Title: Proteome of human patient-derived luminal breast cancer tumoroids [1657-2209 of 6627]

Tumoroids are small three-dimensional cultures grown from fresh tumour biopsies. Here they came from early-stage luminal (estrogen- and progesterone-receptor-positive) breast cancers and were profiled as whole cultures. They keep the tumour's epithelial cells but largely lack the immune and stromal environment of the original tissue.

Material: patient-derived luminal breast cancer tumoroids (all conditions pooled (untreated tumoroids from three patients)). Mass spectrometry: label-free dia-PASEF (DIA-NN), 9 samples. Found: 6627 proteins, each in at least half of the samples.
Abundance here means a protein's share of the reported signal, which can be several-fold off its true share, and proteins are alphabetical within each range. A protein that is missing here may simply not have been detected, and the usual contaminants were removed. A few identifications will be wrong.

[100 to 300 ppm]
Gene	Protein
ABHD12	Lysophosphatidylserine lipase ABHD12
ACOT7	Cytosolic acyl coenzyme A thioester hydrolase
ACSL4	Long-chain-fatty-acid--CoA ligase 4
ACSS2	Acetyl-coenzyme A synthetase, cytoplasmic
ACTL6A	Actin-like protein 6A
ADAM10	Disintegrin and metalloproteinase domain-containing protein 10
ADRM1	Proteasomal ubiquitin receptor ADRM1
ALDH16A1	Aldehyde dehydrogenase family 16 member A1
ALDH6A1	Methylmalonate-semialdehyde/malonate-semialdehyde dehydrogenase [acylating], mitochondrial
ALG1	Chitobiosyldiphosphodolichol beta-mannosyltransferase
ALG3	Dol-P-Man:Man(5)GlcNAc(2)-PP-Dol alpha-1,3-mannosyltransferase
ALG5	Dolichyl-phosphate beta-glucosyltransferase
ANKRD22	Ankyrin repeat domain-containing protein 22
ANXA9	Annexin A9
AP2A1	AP-2 complex subunit alpha-1
AP3S1	AP-3 complex subunit sigma-1
ARFGEF2	Brefeldin A-inhibited guanine nucleotide-exchange protein 2
ARHGAP27	Rho GTPase-activating protein 27
ARHGEF12	Rho guanine nucleotide exchange factor 12
ARL8B	ADP-ribosylation factor-like protein 8B
ARMCX3	Armadillo repeat-containing X-linked protein 3
ATP2B4	Plasma membrane calcium-transporting ATPase 4
ATP6AP1	V-type proton ATPase subunit S1
ATP8B1	Phospholipid-transporting ATPase IC
B4GALT1	Beta-1,4-galactosyltransferase 1
BABAM2	BRISC and BRCA1-A complex member 2
BID	BH3-interacting domain death agonist
BTAF1	TATA-binding protein-associated factor 172
BUB3	Mitotic checkpoint protein BUB3
CA12	Carbonic anhydrase 12
CACUL1	CDK2-associated and cullin domain-containing protein 1
CARMIL1	F-actin-uncapping protein LRRC16A
CBR4	3-oxoacyl-[acyl-carrier-protein] reductase
CC2D1A	Coiled-coil and C2 domain-containing protein 1A
CCNYL1	Cyclin-Y-like protein 1
CD151	CD151 antigen
CD47	Leukocyte surface antigen CD47
CDK5RAP3	CDK5 regulatory subunit-associated protein 3
CDK8	Cyclin-dependent kinase 8
CHLSN	Protein cholesin
CHMP4A	Charged multivesicular body protein 4a
CHTOP	Chromatin target of PRMT1 protein
CLTB	Clathrin light chain B
CLUH	Clustered mitochondria protein homolog
CNP	2',3'-cyclic-nucleotide 3'-phosphodiesterase
COL4A2	Collagen alpha-2(IV) chain
CORO1C	Coronin-1C
CPSF3	Cleavage and polyadenylation specificity factor subunit 3
CSNK1A1	Casein kinase I isoform alpha
CSTF3	Cleavage stimulation factor subunit 3
CTPS1	CTP synthase 1
CUL3	Cullin-3
CYFIP2	Cytoplasmic FMR1-interacting protein 2
DAZAP1	DAZ-associated protein 1
DBN1	Drebrin
DDX19A	ATP-dependent RNA helicase DDX19A
DDX27	Probable ATP-dependent RNA helicase DDX27
DDX47	Probable ATP-dependent RNA helicase DDX47
DENND4C	DENN domain-containing protein 4C
DENR	Density-regulated protein
DERL1	Derlin-1
DFFA	DNA fragmentation factor subunit alpha
DHCR7	7-dehydrocholesterol reductase
DHRS2	Dehydrogenase/reductase SDR family member 2, mitochondrial
DHX29	ATP-dependent RNA helicase DHX29
DIS3	Exosome complex exonuclease RRP44
DPM1	Dolichol-phosphate mannosyltransferase subunit 1
DRG2	Developmentally-regulated GTP-binding protein 2
DYNC1LI2	Cytoplasmic dynein 1 light intermediate chain 2
DYNLT1	Dynein light chain Tctex-type 1
EBNA1BP2	Probable rRNA-processing protein EBP2
ECPAS	Proteasome adapter and scaffold protein ECM29
EEFSEC	Selenocysteine-specific elongation factor
EGFR	Epidermal growth factor receptor
EIF2B3	Translation initiation factor eIF2B subunit gamma
EIF2B5	Translation initiation factor eIF2B subunit epsilon
EIF4B	Eukaryotic translation initiation factor 4B
EIF4H	Eukaryotic translation initiation factor 4H
EMC1	ER membrane protein complex subunit 1
EMD	Emerin
EMG1	Ribosomal RNA small subunit methyltransferase NEP1
ENGASE	Cytosolic endo-beta-N-acetylglucosaminidase
ENO2	Gamma-enolase
ENOPH1	Enolase-phosphatase E1
EPHA2	Ephrin type-A receptor 2
ERG28	Ergosterol biosynthetic protein 28 homolog
EVPL	Envoplakin
GALM	Galactose mutarotase
GATD3	Glutamine amidotransferase-like class 1 domain-containing protein 3, mitochondrial
GBA1	Lysosomal acid glucosylceramidase
GCA	Grancalcin
GK	Glycerol kinase
GLMN	Glomulin
GLUL	Glutamine synthetase
GNPNAT1	Glucosamine 6-phosphate N-acetyltransferase
GNS	N-acetylglucosamine-6-sulfatase
GOLIM4	Golgi integral membrane protein 4
GPS1	COP9 signalosome complex subunit 1
GSKIP	GSK3B-interacting protein
GTPBP1	GTP-binding protein 1
GTPBP4	GTP-binding protein 4
GUSB	Beta-glucuronidase
H1-1	Histone H1.1
H6PD	GDH/6PGL endoplasmic bifunctional protein
HCFC1	Host cell factor 1
HDHD2	Haloacid dehalogenase-like hydrolase domain-containing protein 2
HK2	Hexokinase-2
HNRNPH2	Heterogeneous nuclear ribonucleoprotein H2
HPF1	Histone PARylation factor 1
HSP90AB2P	Putative heat shock protein HSP 90-beta 2
HTATIP2	Protein HTATIP2
IDUA	Alpha-L-iduronidase
ILVBL	2-hydroxyacyl-CoA lyase 2
ITGA2	Integrin alpha-2
ITGB5	Integrin beta-5
IVD	Isovaleryl-CoA dehydrogenase, mitochondrial
KIAA1217	Sickle tail protein homolog
KPNA4	Importin subunit alpha-3
LAMA3	Laminin subunit alpha-3
LARS2	Leucine--tRNA ligase, mitochondrial
LDAF1	Lipid droplet assembly factor 1
LDAH	Lipid droplet-associated hydrolase
LIMA1	LIM domain and actin-binding protein 1
LMO7	LIM domain only protein 7
LRCH1	Leucine-rich repeat and calponin homology domain-containing protein 1
LRRK1	Leucine-rich repeat serine/threonine-protein kinase 1
LSR	Lipolysis-stimulated lipoprotein receptor
LYN	Tyrosine-protein kinase Lyn
MACF1	Microtubule-actin cross-linking factor 1, isoforms 1/2/3/4/5
MACROD1	ADP-ribose glycohydrolase MACROD1
MAP2K3	Dual specificity mitogen-activated protein kinase kinase 3
MAP2K4	Dual specificity mitogen-activated protein kinase kinase 4
MAP4	Microtubule-associated protein 4
MAPK13	Mitogen-activated protein kinase 13
MARCHF5	E3 ubiquitin-protein ligase MARCHF5
MAT1A	S-adenosylmethionine synthase isoform type-1
MCM5	DNA replication licensing factor MCM5
MECR	Enoyl-[acyl-carrier-protein] reductase, mitochondrial
MIPEP	Mitochondrial intermediate peptidase
MMAB	Corrinoid adenosyltransferase MMAB
MMUT	Methylmalonyl-CoA mutase, mitochondrial
MOB4	MOB-like protein phocein
MRE11	Double-strand break repair protein MRE11
MRPL1	Large ribosomal subunit protein uL1m
MRPL12	Large ribosomal subunit protein bL12m
MRPL13	Large ribosomal subunit protein uL13m
MRPS9	Small ribosomal subunit protein uS9m
MT-CO3	Cytochrome c oxidase subunit 3
MT-CYB	Cytochrome b
MTA2	Metastasis-associated protein MTA2
MTARC2	Mitochondrial amidoxime reducing component 2
MTIF2	Translation initiation factor IF-2, mitochondrial
MTREX	Exosome RNA helicase MTR4
MYH10	Myosin-10
MYO18A	Unconventional myosin-XVIIIa
NADSYN1	Glutamine-dependent NAD(+) synthetase
NAXD	ATP-dependent (S)-NAD(P)H-hydrate dehydratase
NDUFA2	NADH dehydrogenase [ubiquinone] 1 alpha subcomplex subunit 2
NDUFAF4	NADH dehydrogenase [ubiquinone] 1 alpha subcomplex assembly factor 4
NDUFB11	NADH dehydrogenase [ubiquinone] 1 beta subcomplex subunit 11, mitochondrial
NDUFB5	NADH dehydrogenase [ubiquinone] 1 beta subcomplex subunit 5, mitochondrial
NDUFB7	NADH dehydrogenase [ubiquinone] 1 beta subcomplex subunit 7
NDUFB9	NADH dehydrogenase [ubiquinone] 1 beta subcomplex subunit 9
NELFB	Negative elongation factor B
NHLRC2	NHL repeat-containing protein 2
NMD3	60S ribosomal export protein NMD3
NMES1	Normal mucosa of esophagus-specific gene 1 protein
NOC2L	Nucleolar complex protein 2 homolog
NPLOC4	Nuclear protein localization protein 4 homolog
NSUN4	5-cytosine rRNA methyltransferase NSUN4
NT5C2	Cytosolic purine 5'-nucleotidase
NUP133	Nuclear pore complex protein Nup133
NUP214	Nuclear pore complex protein Nup214
OGA	Protein O-GlcNAcase
OGFR	Opioid growth factor receptor
OGT	UDP-N-acetylglucosamine--peptide N-acetylglucosaminyltransferase 110 kDa subunit
OXSR1	Serine/threonine-protein kinase OSR1
PATJ	InaD-like protein
PDE12	2',5'-phosphodiesterase 12
PDS5A	Sister chromatid cohesion protein PDS5 homolog A
PFAS	Phosphoribosylformylglycinamidine synthase
PI4KA	Phosphatidylinositol 4-kinase alpha
PIGU	GPI-anchor transamidase component PIGU
PKP2	Plakophilin-2
PLBD2	Putative phospholipase B-like 2
PLOD3	Multifunctional procollagen lysine hydroxylase and glycosyltransferase LH3
PLS3	Plastin-3
PLXNB2	Plexin-B2
PPIL1	Peptidyl-prolyl cis-trans isomerase-like 1
PPM1G	Protein phosphatase 1G
PRKAA1	5'-AMP-activated protein kinase catalytic subunit alpha-1
PRSS21	Testisin
PSMB7	Proteasome subunit beta type-7
PSMD14	26S proteasome non-ATPase regulatory subunit 14
PSMF1	Proteasome inhibitor PI31 subunit
PTGFRN	Prostaglandin F2 receptor negative regulator
PUM3	Pumilio homolog 3
RAB5B	Ras-related protein Rab-5B
RAD23A	UV excision repair protein RAD23 homolog A
RALB	Ras-related protein Ral-B
RANBP2	E3 SUMO-protein ligase RanBP2
RBM14	RNA-binding protein 14
RBM47	RNA-binding protein 47
RBM8A	RNA-binding protein 8A
RDH13	Retinol dehydrogenase 13
RHOC	Rho-related GTP-binding protein RhoC
RPS12	Small ribosomal subunit protein eS12
RPS6KA3	Ribosomal protein S6 kinase alpha-3
RTCA	RNA 3'-terminal phosphate cyclase
RTRAF	RNA transcription, translation and transport factor protein
SAR1B	Small COPII coat GTPase SAR1B
SEC11C	Signal peptidase complex catalytic subunit SEC11C
SEC23IP	SEC23-interacting protein
SERAC1	Protein SERAC1
SF3A1	Splicing factor 3A subunit 1
SH3BGRL	Adapter SH3BGRL
SIN3A	Paired amphipathic helix protein Sin3a
SKIC2	Superkiller complex protein 2
SLC1A4	Neutral amino acid transporter A
SLC35A4	SLC35A4 upstream open reading frame protein
SLC39A7	Zinc transporter SLC39A7
SLC67A1	Solute carrier family 67 member A1
SLC7A1	High affinity cationic amino acid transporter 1
SLTM	SAFB-like transcription modulator
SMARCC2	SWI/SNF complex subunit SMARCC2
SMARCD2	SWI/SNF-related matrix-associated actin-dependent regulator of chromatin subfamily D member 2
SMS	Spermine synthase
SMU1	WD40 repeat-containing protein SMU1
SNF8	Vacuolar-sorting protein SNF8
SNX1	Sorting nexin-1
SPTLC1	Serine palmitoyltransferase 1
SRRT	Serrate RNA effector molecule homolog
SRSF9	Serine/arginine-rich splicing factor 9
SSH3	Protein phosphatase Slingshot homolog 3
STK24	Serine/threonine-protein kinase 24
STX4	Syntaxin-4
STX7	Syntaxin-7
SUPT6H	Transcription elongation factor SPT6
TBCB	Tubulin-folding cofactor B
TEX10	Testis-expressed protein 10
TFG	Protein TFG
THOP1	Thimet oligopeptidase
THRAP3	Thyroid hormone receptor-associated protein 3
TIMM22	Mitochondrial import inner membrane translocase subunit Tim22
TMEM45B	Transmembrane protein 45B
TMX2	Thioredoxin-related transmembrane protein 2
TNPO2	Transportin-2
TOLLIP	Toll-interacting protein
TOMM20	Mitochondrial import receptor subunit TOM20 homolog
TOMM34	Mitochondrial import receptor subunit TOM34
TPP2	Tripeptidyl-peptidase 2
TRIP12	E3 ubiquitin-protein ligase TRIP12
TSFM	Elongation factor Ts, mitochondrial
TTYH3	Protein tweety homolog 3
TXNDC12	Thioredoxin domain-containing protein 12
TYMP	Thymidine phosphorylase
UBE2K	Ubiquitin-conjugating enzyme E2 K
UQCC1	Ubiquinol-cytochrome c reductase complex assembly factor 1
VPS16	Vacuolar protein sorting-associated protein 16 homolog
VPS25	Vacuolar protein-sorting-associated protein 25
VPS26B	Vacuolar protein sorting-associated protein 26B
VPS4A	Vacuolar protein sorting-associated protein 4A
WDR36	WD repeat-containing protein 36
XPO7	Exportin-7
XPOT	Exportin-T
ZC3HAV1	Zinc finger CCCH-type antiviral protein 1

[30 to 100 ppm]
Gene	Protein
AAMP	Angio-associated migratory cell protein
AATF	Protein AATF
ABCC3	ATP-binding cassette sub-family C member 3
ABRAXAS2	BRISC complex subunit Abraxas 2
ACAA1	3-ketoacyl-CoA thiolase, peroxisomal
ACIN1	Apoptotic chromatin condensation inducer in the nucleus
ACOT6	Acyl-coenzyme A thioesterase 6
ACOT9	Acyl-coenzyme A thioesterase 9, mitochondrial
ACP2	Lysosomal acid phosphatase
ADSS2	Adenylosuccinate synthetase isozyme 2
AKAP9	A-kinase anchor protein 9
AKR1C1	Aldo-keto reductase family 1 member C1
ANP32E	Acidic leucine-rich nuclear phosphoprotein 32 family member E
AP3D1	AP-3 complex subunit delta-1
ARHGEF16	Rho guanine nucleotide exchange factor 16
ARHGEF2	Rho guanine nucleotide exchange factor 2
ASMTL	Probable bifunctional dTTP/UTP pyrophosphatase/methyltransferase protein
ATAD1	Outer mitochondrial transmembrane helix translocase
ATAD3A	ATPase family AAA domain-containing protein 3A
ATP13A1	Endoplasmic reticulum transmembrane helix translocase
ATP6V1C1	V-type proton ATPase subunit C 1
AUH	Methylglutaconyl-CoA hydratase, mitochondrial
B3GNT3	N-acetyllactosaminide beta-1,3-N-acetylglucosaminyltransferase 3
BCL2L1	Bcl-2-like protein 1
BLVRA	Biliverdin reductase A
BOP1	Ribosome biogenesis protein BOP1
BST2	Bone marrow stromal antigen 2
BZW1	eIF5-mimic protein 2
CAPZA2	F-actin-capping protein subunit alpha-2
CASP6	Caspase-6
CCZ1B/CCZ1	Vacuolar fusion protein CCZ1 homolog B
CD82	CD82 antigen
CDK5	Cyclin-dependent kinase 5
CEBPZ	CCAAT/enhancer-binding protein zeta
CHORDC1	Cysteine and histidine-rich domain-containing protein 1
CLDN1	Claudin-1
CLDN7	Claudin-7
CLIC4	Chloride intracellular channel protein 4
CLN5	Bis(monoacylglycero)phosphate synthase CLN5
CLTA	Clathrin light chain A
COG5	Conserved oligomeric Golgi complex subunit 5
COG6	Conserved oligomeric Golgi complex subunit 6
COPS5	COP9 signalosome complex subunit 5
COPS6	COP9 signalosome complex subunit 6
COQ5	2-methoxy-6-polyprenyl-1,4-benzoquinol methylase, mitochondrial
COQ9	Ubiquinone biosynthesis protein COQ9, mitochondrial
COTL1	Coactosin-like protein
COX5B	Cytochrome c oxidase subunit 5B, mitochondrial
CPPED1	Serine/threonine-protein phosphatase CPPED1
CSK	Tyrosine-protein kinase CSK
CTSA	Lysosomal protective protein
CUL2	Cullin-2
DDX23	Probable ATP-dependent RNA helicase DDX23
DDX39A	ATP-dependent RNA helicase DDX39A
DEPTOR	DEP domain-containing mTOR-interacting protein
DGKA	Diacylglycerol kinase alpha
DHCR24	Delta(24)-sterol reductase
DHRS7B	Dehydrogenase/reductase SDR family member 7B
DHX37	Probable ATP-dependent RNA helicase DHX37
DHX40	Probable ATP-dependent RNA helicase DHX40
DICER1	Endoribonuclease Dicer
DLG1	Disks large homolog 1
DMBT1	Scavenger receptor cysteine-rich domain-containing protein DMBT1
DNAJA4	DnaJ homolog subfamily A member 4
DNAJC10	DnaJ homolog subfamily C member 10
DNAJC11	DnaJ homolog subfamily C member 11
DNAJC7	DnaJ homolog subfamily C member 7
DYNLT3	Dynein light chain Tctex-type 3
EIF2B1	Translation initiation factor eIF2B subunit alpha
EIF2B2	Translation initiation factor eIF2B subunit beta
EIF2B4	Translation initiation factor eIF2B subunit delta
EIF4G2	Eukaryotic translation initiation factor 4 gamma 2
ELAC2	Zinc phosphodiesterase ELAC protein 2
ELAPOR1	Endosome/lysosome-associated apoptosis and autophagy regulator 1
ELOVL1	Very long chain fatty acid elongase 1
ENDOD1	Endonuclease domain-containing 1 protein
EPB41L1	Band 4.1-like protein 1
EPDR1	Mammalian ependymin-related protein 1
ERAL1	GTPase Era, mitochondrial
EXD2	Exonuclease 3'-5' domain-containing protein 2
EXOC2	Exocyst complex component 2
EXOC5	Exocyst complex component 5
FAM169A	Soluble lamin-associated protein of 75 kDa
FERMT1	Fermitin family homolog 1
FLAD1	FAD synthase
FNBP1L	Formin-binding protein 1-like
FUT3	3-galactosyl-N-acetylglucosaminide 4-alpha-L-fucosyltransferase FUT3
GADD45GIP1	Large ribosomal subunit protein mL64
GALC	Galactocerebrosidase
GALNT4	Polypeptide N-acetylgalactosaminyltransferase 4
GAS6	Growth arrest-specific protein 6
GBF1	Golgi-specific brefeldin A-resistance guanine nucleotide exchange factor 1
GDA	Guanine deaminase
GEMIN5	Gem-associated protein 5
GLRX3	Glutaredoxin-3
GMPR2	GMP reductase 2
GNA11	Guanine nucleotide-binding protein subunit alpha-11
GOLGA2	Golgin subfamily A member 2
GPX2	Glutathione peroxidase 2
GPX4	Phospholipid hydroperoxide glutathione peroxidase GPX4
GRK2	Beta-adrenergic receptor kinase 1
GSTM2	Glutathione S-transferase Mu 2
GTF3C1	General transcription factor 3C polypeptide 1
H1-10	Histone H1.10
HAT1	Histone acetyltransferase type B catalytic subunit
HDAC3	Histone deacetylase 3
HDGFL2	Hepatoma-derived growth factor-related protein 2
HEBP2	Heme-binding protein 2
HIP1R	Huntingtin-interacting protein 1-related protein
HSD17B2	17-beta-hydroxysteroid dehydrogenase type 2
HSD17B8	(3R)-3-hydroxyacyl-CoA dehydrogenase
HSPBP1	Hsp70-binding protein 1
IFI35	Interferon-induced 35 kDa protein
IGF2R	Cation-independent mannose-6-phosphate receptor
INTS4	Integrator complex subunit 4
IPO9	Importin-9
ITGA3	Integrin alpha-3
KDM3B	Lysine-specific demethylase 3B
KPNA6	Importin subunit alpha-7
LACTB	Serine beta-lactamase-like protein LACTB, mitochondrial
LAD1	Ladinin-1
LAMA5	Laminin subunit alpha-5
LHPP	Phospholysine phosphohistidine inorganic pyrophosphate phosphatase
LIG3	DNA ligase 3
LLGL2	LLGL scribble cell polarity complex component 2
LUC7L3	Luc7-like protein 3
MAN2B2	Epididymis-specific alpha-mannosidase
MANBA	Beta-mannosidase
MAP7	Ensconsin
MLYCD	Malonyl-CoA decarboxylase, mitochondrial
MRPL2	Large ribosomal subunit protein uL2m
MRPL22	Large ribosomal subunit protein uL22m
MRPL24	Large ribosomal subunit protein uL24m
MRPL48	Large ribosomal subunit protein mL48
MRPL58	Large ribosomal subunit protein mL62
MRPS35	Small ribosomal subunit protein mS35
MRRF	Ribosome-recycling factor, mitochondrial
MTHFD1L	Monofunctional C1-tetrahydrofolate synthase, mitochondrial
MTX1	Metaxin-1
MYO7B	Unconventional myosin-VIIb
NAA50	N-alpha-acetyltransferase 50
NADK2	NAD kinase 2, mitochondrial
NAGA	Alpha-N-acetylgalactosaminidase
NARS2	Asparaginyl-tRNA synthetase
NDUFAF2	NADH dehydrogenase [ubiquinone] 1 alpha subcomplex assembly factor 2
NEDD4L	E3 ubiquitin-protein ligase NEDD4-like
NEK9	Serine/threonine-protein kinase Nek9
NFKB1	Nuclear factor NF-kappa-B p105 subunit
NFS1	Cysteine desulfurase
NIF3L1	NIF3-like protein 1
NLRP2	NACHT, LRR and PYD domains-containing protein 2
NOL6	Nucleolar protein 6
NOLC1	Nucleolar and coiled-body phosphoprotein 1
NOP9	Nucleolar protein 9
NRDC	Nardilysin
NT5DC3	5'-nucleotidase domain-containing protein 3
NUDCD1	NudC domain-containing protein 1
NUDT19	Acyl-coenzyme A diphosphatase NUDT19
NUDT5	ADP-sugar pyrophosphatase
ORC2	Origin recognition complex subunit 2
OSBPL3	Oxysterol-binding protein-related protein 3
OXA1L	Mitochondrial inner membrane protein OXA1L
PACSIN3	Protein kinase C and casein kinase substrate in neurons protein 3
PAIP1	Polyadenylate-binding protein-interacting protein 1
PAK1	Serine/threonine-protein kinase PAK 1
PC	Pyruvate carboxylase, mitochondrial
PCYT2	Ethanolamine-phosphate cytidylyltransferase
PDCD11	Protein RRP5 homolog
PDCD4	Programmed cell death protein 4
PDE4DIP	Myomegalin
PDIA5	Protein disulfide-isomerase A5
PDS5B	Sister chromatid cohesion protein PDS5 homolog B
PGGT1B	Geranylgeranyl transferase type-1 subunit beta
PGM3	Phosphoacetylglucosamine mutase
PITPNB	Phosphatidylinositol transfer protein beta isoform
PNO1	RNA-binding protein PNO1
POFUT1	GDP-fucose protein O-fucosyltransferase 1
POLD1	DNA polymerase delta catalytic subunit
POLR1F	DNA-directed RNA polymerase I subunit RPA43
POLR2B	DNA-directed RNA polymerase II subunit RPB2
PPME1	Protein phosphatase methylesterase 1
PPP2R5D	Serine/threonine-protein phosphatase 2A 56 kDa regulatory subunit delta isoform
PPP4C	Serine/threonine-protein phosphatase 4 catalytic subunit
PPP4R2	Serine/threonine-protein phosphatase 4 regulatory subunit 2
PRPF40A	Pre-mRNA-processing factor 40 homolog A
PRRC2C	Protein PRRC2C
PSMG3	Proteasome assembly chaperone 3
PTBP3	Polypyrimidine tract-binding protein 3
PTPN23	Tyrosine-protein phosphatase non-receptor type 23
PTPRF	Receptor-type tyrosine-protein phosphatase F
PTTG1IP	Pituitary tumor-transforming gene 1 protein-interacting protein
PURB	Transcriptional regulator protein Pur-beta
PUS1	Pseudouridylate synthase 1 homolog
PWP2	Periodic tryptophan protein 2 homolog
RAB11FIP1	Rab11 family-interacting protein 1
RAB5A	Ras-related protein Rab-5A
RALGAPB	Ral GTPase-activating protein subunit beta
RAP2B	Ras-related protein Rap-2b
RARS2	Probable arginine--tRNA ligase, mitochondrial
RBM25	RNA-binding protein 25
RBM45	RNA-binding protein 45
RHBDD2	Rhomboid domain-containing protein 2
RHEB	GTP-binding protein Rheb
RNF170	E3 ubiquitin-protein ligase RNF170
RPL7L1	Ribosomal protein uL30-like
RPP30	Ribonuclease P protein subunit p30
RRP1	Ribosomal RNA processing protein 1 homolog A
SARNP	SAP domain-containing ribonucleoprotein
SARS2	Serine--tRNA ligase, mitochondrial
SART1	U4/U6.U5 tri-snRNP-associated protein 1
SCAMP1	Secretory carrier-associated membrane protein 1
SCO1	Protein SCO1 homolog, mitochondrial
SDC1	Syndecan-1
SDHD	Succinate dehydrogenase [ubiquinone] cytochrome b small subunit, mitochondrial
SDR39U1	Epimerase family protein SDR39U1
SEC14L2	SEC14-like protein 2
SEC63	Translocation protein SEC63 homolog
SELENOT	Thioredoxin reductase-like selenoprotein T
SEPTIN10	Septin-10
SERPINB9	Serpin B9
SFXN4	Sideroflexin-4
SKIC3	Superkiller complex protein 3
SLC12A7	Solute carrier family 12 member 7
SLC44A1	Choline transporter-like protein 1
SLC6A8	Sodium- and chloride-dependent creatine transporter 1
SMAP1	Stromal membrane-associated protein 1
SMARCA5	SWI/SNF-related matrix-associated actin-dependent regulator of chromatin subfamily A member 5
SMARCE1	SWI/SNF-related matrix-associated actin-dependent regulator of chromatin subfamily E member 1
SMPD4	Sphingomyelin phosphodiesterase 4
SMPDL3B	Acid sphingomyelinase-like phosphodiesterase 3b
SNAPIN	SNARE-associated protein Snapin
SNRPF	Small nuclear ribonucleoprotein F
SNU13	NHP2-like protein 1
SON	Protein SON
SRPK1	SRSF protein kinase 1
STAU1	Double-stranded RNA-binding protein Staufen homolog 1
STK25	Serine/threonine-protein kinase 25
STK4	Serine/threonine-protein kinase 4
STRBP	Spermatid perinuclear RNA-binding protein
STX18	Syntaxin-18
SUPT16H	FACT complex subunit SPT16
SYAP1	Synapse-associated protein 1
SYVN1	E3 ubiquitin-protein ligase synoviolin
TARS2	Threonine--tRNA ligase, mitochondrial
TBC1D23	TBC1 domain family member 23
TBC1D9B	TBC1 domain family member 9B
THBS1	Thrombospondin-1
THYN1	Thymocyte nuclear protein 1
TIA1	Cytotoxic granule associated RNA binding protein TIA1
TINAGL1	Tubulointerstitial nephritis antigen-like
TJP1	Tight junction protein 1
TMED1	Transmembrane emp24 domain-containing protein 1
TMED3	Transmembrane emp24 domain-containing protein 3
TMEM120A	Transmembrane protein 120A
TMEM192	Transmembrane protein 192
TMEM70	Transmembrane protein 70, mitochondrial
TOM1	Target of Myb1 membrane trafficking protein
TOR1AIP1	Torsin-1A-interacting protein 1
TP53RK	EKC/KEOPS complex subunit TP53RK
TPT1	Translationally-controlled tumor protein
TRAPPC1	Trafficking protein particle complex subunit 1
TRIM21	E3 ubiquitin-protein ligase TRIM21
TRIP6	Thyroid receptor-interacting protein 6
TRMT10C	tRNA methyltransferase 10 homolog C
TSG101	Tumor susceptibility gene 101 protein
TSPAN1	Tetraspanin-1
TWF2	Twinfilin-2
U2AF1	Splicing factor U2AF 35 kDa subunit
UBE2Z	Ubiquitin-conjugating enzyme E2 Z
UFD1	Ubiquitin recognition factor in ER-associated degradation protein 1
UROD	Uroporphyrinogen decarboxylase
VMP1	Vacuole membrane protein 1
VPS33A	Vacuolar protein sorting-associated protein 33A
VPS33B	Vacuolar protein sorting-associated protein 33B
VPS36	Vacuolar protein-sorting-associated protein 36
VPS39	Vam6/Vps39-like protein
VPS45	Vacuolar protein sorting-associated protein 45
VPS4B	Vacuolar protein sorting-associated protein 4B
VPS53	Vacuolar protein sorting-associated protein 53 homolog
WDR12	Ribosome biogenesis protein WDR12
WDR77	Methylosome protein WDR77
WDR82	WD repeat-containing protein 82
WFS1	Wolframin
XAB2	Pre-mRNA-splicing factor SYF1
XPO4	Exportin-4
YIPF5	Protein YIPF5
ZNF622	Cytoplasmic 60S subunit biogenesis factor ZNF622